Dihydropyrimidinase-related protein 2 (DPYSL2), Canis lupus

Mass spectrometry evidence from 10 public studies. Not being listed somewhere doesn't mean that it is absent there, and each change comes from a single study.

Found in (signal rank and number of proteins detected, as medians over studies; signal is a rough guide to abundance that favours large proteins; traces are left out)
- endothelial colony-forming cells | no. 160 of 7200 (1 study)
- mammary tumor | no. 120 of 2000 (1 study)
- mammary gland stroma | no. 65 of 160 (1 study)
- MDCK cells (Canis lupus familiaris with Influenza A virus) | no. 190 of 1300 (1 study)
- SI-6 cells (Canis lupus familiaris with Influenza A virus) | no. 220 of 1300 (1 study)

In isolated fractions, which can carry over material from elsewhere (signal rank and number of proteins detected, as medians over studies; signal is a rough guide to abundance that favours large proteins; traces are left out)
- dog uterine stromal cells, extracellular vesicles | no. 200 of 2200 (1 study)
- adipose-derived mesenchymal stem cells, culture medium | no. 180 of 770 (1 study)
- distal colon, mucus | no. 540 of 3600 (1 study)
- cerebrospinal fluid, extracellular vesicles | no. 340 of 1300 (1 study)

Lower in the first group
- cancer-associated stroma vs matched normal stroma [laser-capture microdissected stroma of canine simple mammary carcinoma tissue]: 1.7× (n=14)

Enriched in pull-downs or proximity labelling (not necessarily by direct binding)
- BirA*-Afadin fusions vs BirA* alone [streptavidin pull-downs of biotinylated proteins from MDCK T23 cells]: 16× (n=2)
- Pals1-APEX2-EGFP with H2O2 (0 min) vs no-peroxide control [streptavidin pull-downs of APEX2 proximity-labelled proteins from MDCK-II cells]: 17× (n=3)

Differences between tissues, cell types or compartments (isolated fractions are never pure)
- SEC fraction 3 (EV-enriched) vs intact CSF [pooled cerebrospinal fluid from dogs]: 34× higher (n=3)
- SEC fraction 3 vs SEC fraction 4 [pooled cerebrospinal fluid from dogs]: 7.4× higher (n=3)
- SEC fraction 3 vs SEC fraction 5 [pooled cerebrospinal fluid from dogs]: 8.5× higher (n=3)